# Mus musculus Hspa2 Heat shock-related 70 kDa protein 2 (entries 1 to 171 of 343)

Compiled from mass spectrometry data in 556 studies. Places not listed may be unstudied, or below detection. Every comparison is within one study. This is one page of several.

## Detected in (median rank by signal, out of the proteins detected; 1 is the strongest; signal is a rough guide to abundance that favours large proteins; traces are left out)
round spermatids	rank 2 of 6100 (2 studies, 1 to 4)
testis	rank 4 of 4800 (10 studies, middle half 3 to 9)
spermatocytes	rank 59 of 7000 (1 study)
Th2 cells	rank 94 of 7100 (1 study)
gastrocnemius muscle	rank 78 of 4100 (3 studies, 67 to 1400)
fetal liver HSPCs	rank 83 of 3800 (1 study)
hematopoietic progenitor cells	rank 110 of 6600 (1 study)
nucleus pulposus	rank 100 of 4300 (1 study)
sperm	rank 120 of 4200 (3 studies, 22 to 120)
intestinal smooth muscle	rank 63 of 960 (1 study)
thoracic aorta	rank 220 of 4400 (2 studies, 110 to 330)
late 2-cell embryo	rank 270 of 5200 (2 studies, 230 to 310)
late 1-cell embryo	rank 290 of 5200 (2 studies, 250 to 330)
aortic root	rank 220 of 2400 (1 study)
alveolar type 2 cells	rank 290 of 3700 (1 study)
aortic arch	rank 220 of 1900 (2 studies, 100 to 330)
MII oocytes	rank 370 of 5200 (3 studies, 280 to 770)
astrocytes	rank 410 of 6200 (1 study)
pancreatic cancer organoids	rank 380 of 5100 (1 study)
MH22a cells	rank 450 of 6300 (1 study)
frontal cortex	rank 380 of 4200 (3 studies, 350 to 820)
subcutaneous adipose tissue	rank 530 of 6200 (2 studies, 66 to 1000)
mini-oocytes	rank 530 of 6000 (1 study)
colon (Mus musculus with Citrobacter rodentium)	rank 480 of 4700 (1 study)
brown adipose tissue	rank 500 of 4700 (5 studies, 110 to 1800)
tear fluid	rank 240 of 1100 (1 study)
dentate gyrus granule cell layer	rank 460 of 3700 (1 study)
forebrain	rank 540 of 4700 (2 studies, 250 to 830)
aorta	rank 430 of 2800 (6 studies, 340 to 910)
hepatocytes	rank 600 of 4900 (4 studies, 76 to 5200)
stomach	rank 750 of 7700 (3 studies, 600 to 1100)
hippocampal slice culture	rank 360 of 1800 (1 study)
superior mesenteric artery	rank 440 of 2400 (1 study)
morula	rank 510 of 3300 (3 studies, 460 to 730)
suprachiasmatic nucleus	rank 350 of 1500 (1 study)
spermatogonia	rank 700 of 5900 (2 studies, 69 to 1300)
hippocampus	rank 580 of 4100 (47 studies, middle half 420 to 720)
thalamus	rank 870 of 8800 (1 study)
olfactory bulb	rank 560 of 3600 (3 studies, 500 to 630)
hippocampal neurons	rank 810 of 7300 (2 studies, 530 to 1100)
brain endothelial cells	rank 630 of 4300 (5 studies, 330 to 890)
prefrontal cortex	rank 730 of 5600 (4 studies, 550 to 880)
cortical astrocytes	rank 620 of 3900 (2 studies, 420 to 820)
tendon	rank 540 of 3000 (2 studies, 220 to 860)
muscle-tendon junction	rank 580 of 3400 (1 study)
dentate gyrus	rank 690 of 4700 (1 study)
large intestine	rank 880 of 7300 (1 study)
pancreas	rank 900 of 7400 (2 studies, 85 to 1700)
visceral adipose tissue	rank 980 of 8700 (1 study)
full-grown oocytes	rank 620 of 3200 (2 studies, 570 to 670)
cerebral cortex	rank 830 of 4800 (14 studies, middle half 550 to 1000)
small mesenteric artery	rank 400 of 1100 (1 study)
small intestine	rank 950 of 6000 (2 studies, 710 to 1200)
middle cerebral artery	rank 410 of 1100 (1 study)
lung fibroblasts	rank 1100 of 7100 (1 study)
1-cell embryo	rank 630 of 2500 (1 study)
cultured hippocampal neurons	rank 850 of 4400 (1 study)
circle of Willis	rank 810 of 4000 (1 study)
soleus muscle	rank 840 of 4200 (5 studies, 490 to 1900)
4-cell embryo	rank 580 of 2000 (3 studies, 360 to 640)
J774A.1 cells (Mus musculus with Mycobacterium smegmatis)	rank 280 of 430 (1 study)
subcutaneous white adipose tissue	rank 1000 of 5900 (2 studies, 100 to 1900)
GT1-7 cells	rank 810 of 3700 (1 study)
midbrain	rank 960 of 5100 (1 study)
jejunum	rank 1100 of 6700 (2 studies, 830 to 1400)
striatum	rank 950 of 4700 (9 studies, middle half 720 to 1200)
blood basophils	rank 850 of 3700 (1 study)
brain	rank 940 of 4400 (43 studies, middle half 670 to 1100)
cortical cultures (Mus musculus with Human alphaherpesvirus 1)	rank 920 of 4100 (1 study)
J774A.1 cells	rank 300 of 430 (1 study)
cortico-hippocampal neurons	rank 900 of 3800 (1 study)
skin fibroblasts	rank 1100 of 5400 (1 study)
podocytes	rank 1300 of 7400 (1 study)
cortical cultures	rank 980 of 4200 (1 study)
tenocytes	rank 1200 of 6200 (1 study)
hypothalamus	rank 1100 of 5000 (6 studies, 460 to 2000)
corpus callosum	rank 1100 of 5100 (2 studies, 1000 to 1200)
adipose tissue	rank 1200 of 6500 (1 study)
bone marrow pro/pre-B cells	rank 980 of 4200 (1 study)
cortex	rank 990 of 4200 (3 studies, 570 to 1000)
forebrain excitatory neurons	rank 1100 of 4700 (1 study)
hippocampal CA pyramidal cell layer	rank 960 of 3800 (1 study)
pancreatic islets	rank 1200 of 5900 (5 studies, 690 to 1300)
8-cell embryo	rank 780 of 2400 (3 studies, 340 to 820)
CD8+ T cells	rank 1400 of 7700 (5 studies, 270 to 4400)
mast cells	rank 1300 of 6600 (1 study)
oocytes	rank 980 of 3600 (5 studies, 19 to 1400)
reprogrammed hepatocytes	rank 1000 of 3800 (1 study)
peritoneal mast cells	rank 1100 of 4700 (1 study)
blood myeloid cells	rank 1300 of 6000 (1 study)
C2C12 myotubes	rank 1000 of 3800 (3 studies, 10 to 2000)
heart left ventricle	rank 1100 of 4600 (4 studies, 150 to 2500)
C2C12 cells	rank 1300 of 6100 (2 studies, 950 to 1700)
peripheral nerve	rank 920 of 2900 (1 study)
intestine	rank 1300 of 6000 (4 studies, 810 to 1900)
nucleus accumbens	rank 760 of 1900 (3 studies, 390 to 840)
natural killer cells	rank 1200 of 4600 (2 studies, 450 to 2000)
medial prefrontal cortex	rank 880 of 2400 (1 study)
bone marrow neutrophils	rank 1100 of 3700 (2 studies)
ventral tegmental area	rank 1000 of 3200 (1 study)
skin	rank 940 of 2600 (3 studies, 440 to 1200)
cerebellum	rank 1300 of 4500 (10 studies, middle half 1200 to 1300)
epididymal white adipose tissue	rank 1300 of 4600 (4 studies, 280 to 3300)
type II pneumocytes	rank 760 of 1600 (1 study)
2-cell embryo	rank 810 of 1800 (2 studies, 690 to 940)
cortical neurons	rank 1600 of 6200 (4 studies, 320 to 2900)
ileum (Mus musculus with Schistosoma mansoni)	rank 660 of 1100 (1 study)
Pfa1 embryonic fibroblasts	rank 880 of 1900 (1 study)
muscle stem cells	rank 1600 of 5900 (2 studies, 940 to 2200)
lung	rank 1600 of 5700 (18 studies, middle half 1200 to 1700)
intestinal crypt (Paneth cell-enriched)	rank 660 of 1000 (1 study)
spinal cord neural stem cells	rank 1500 of 5400 (1 study)
oocytes and preimplantation embryos	rank 1100 of 2600 (1 study)
gonadal adipose tissue	rank 1700 of 6400 (1 study)
CT26 cells	rank 990 of 2100 (1 study)
muscle	rank 1300 of 3500 (1 study)
cardiomyocytes	rank 1600 of 5500 (3 studies, 260 to 3000)
diaphragm	rank 1700 of 6100 (1 study)
skeletal muscle	rank 1300 of 3600 (11 studies, middle half 660 to 2300)
cecum	rank 1500 of 4200 (1 study)
ovary	rank 1900 of 6900 (2 studies, 1600 to 2200)
NCU10K cells	rank 1400 of 3600 (1 study)
prostate	rank 1300 of 3100 (2 studies, 1200 to 1300)
right atrium	rank 1700 of 5500 (2 studies, 1000 to 2400)
brainstem	rank 1600 of 5000 (2 studies)
spinal cord stem cell cultures	rank 1600 of 4900 (1 study)
spleen B cells	rank 1700 of 5300 (1 study)
neuroblastoma tumor	rank 2100 of 8200 (2 studies, 960 to 3300)
neural retina	rank 1700 of 5300 (1 study)
cochlea	rank 840 of 1300 (1 study)
mIMCD-3 cells	rank 1700 of 5100 (2 studies, 1200 to 2200)
kidney glomerulus	rank 2200 of 8800 (1 study)
metaphase II oocytes	rank 970 of 1600 (1 study)
spinal cord	rank 1400 of 3300 (3 studies)
embryonic fibroblasts	rank 1700 of 5000 (19 studies, middle half 1300 to 3000)
spleen	rank 2000 of 6600 (9 studies, middle half 1600 to 2700)
colon	rank 1400 of 3300 (12 studies, middle half 940 to 1500)
calvarial osteoblasts	rank 1700 of 4800 (1 study)
spinal cord macrophages	rank 2300 of 8400 (1 study)
mixed forebrain culture	rank 1500 of 3300 (1 study)
right ventricle	rank 1800 of 4900 (3 studies, 1600 to 2600)
sciatic nerve	rank 1500 of 3200 (2 studies, 1100 to 1900)
pericytes	rank 1900 of 5000 (1 study)
caudate putamen	rank 1000 of 1500 (1 study)
saliva	rank 1400 of 2700 (1 study)
left atrium	rank 2000 of 5300 (2 studies, 1300 to 2600)
cortical GFP-negative cells	rank 1700 of 3900 (2 studies, 970 to 2500)
motor cortex	rank 1300 of 2100 (1 study)
lens fiber cells	rank 1400 of 2300 (1 study)
heart	rank 1900 of 4300 (20 studies, middle half 1300 to 2400)
glomeruli	rank 2800 of 9700 (1 study)
skeletal muscle fibers	rank 1200 of 1800 (1 study)
Neuro-2a cells	rank 2400 of 7200 (2 studies, 2200 to 2700)
E0771 cells	rank 2200 of 6000 (1 study)
left ventricle	rank 2000 of 4900 (4 studies, 1700 to 2800)
cerebrospinal fluid	rank 1500 of 2500 (2 studies)
NIH-3T3 cells	rank 2100 of 4900 (5 studies, 79 to 3800)
tibialis anterior muscle	rank 1600 of 3000 (1 study)
granulosa cells	rank 1700 of 3200 (1 study)
lineage-negative bone marrow cells	rank 1900 of 4000 (1 study)
Hoxb8-FL cells	rank 1500 of 2600 (1 study)
Purkinje cells	rank 1500 of 2600 (1 study)
lung adenocarcinoma cells	rank 2300 of 5500 (1 study)
ML-1 cells	rank 2600 of 7000 (1 study)
glomerulus	rank 2400 of 6200 (4 studies, 230 to 2500)
lung tumor	rank 2200 of 5000 (2 studies, 1700 to 2700)
ileum	rank 2000 of 3800 (2 studies, 890 to 3000)
B16 cells	rank 2400 of 5600 (1 study)
fibroblasts	rank 2500 of 6400 (2 studies, 1700 to 3400)
activated B cells	rank 2800 of 7800 (2 studies)
peritoneal exudate cells	rank 2300 of 4700 (1 study)